# Staphylococcus aureus dnaN – Beta sliding clamp [A0A0H2XHU3]

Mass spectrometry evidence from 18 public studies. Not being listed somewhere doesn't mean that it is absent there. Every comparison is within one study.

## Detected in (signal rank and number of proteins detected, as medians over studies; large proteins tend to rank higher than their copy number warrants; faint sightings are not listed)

• cultured cells: no. 160 of 1200 (14 studies, middle half 110 to 200)

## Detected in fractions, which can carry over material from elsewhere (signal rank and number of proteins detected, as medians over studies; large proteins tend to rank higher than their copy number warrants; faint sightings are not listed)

• cultured cells, insoluble fraction: no. 100 of 600 (1 study)
• cultured cells, culture medium: no. 190 of 1400 (1 study)
• cultured cells, cell surface: no. 140 of 560 (1 study)
• cultured cells, cytoplasm: no. 220 of 730 (1 study)

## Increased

• xdrA mutant vs wild type, stationary phase (15 h) [secreted proteins (TCA-precipitated culture supernatant) of Staphylococcus aureus USA300 LAC grown in TSB for 15 h]: 1.7× (n=3)
• 6 µM L15 (5 h) vs DMSO [Staphylococcus aureus USA300 Lac (JE2) cells]: 1.7× (n=4)
• growth on bovine serum vs growth on BHI [Staphylococcus aureus JE2 (MRSA) cultures grown on agar]: 2.4× (n=5)
• growth in milk vs growth on BHI [Staphylococcus aureus JE2 (MRSA) cultures grown on agar]: 2.5× (n=5)

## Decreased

• 6 h vs 3 h of growth [secreted proteins from Staphylococcus aureus USA300 LAC cultures grown in TSB]: 2.4× (n=4)
• 16 h vs 3 h of growth [secreted proteins from Staphylococcus aureus USA300 LAC cultures grown in TSB]: 5.3× (n=4)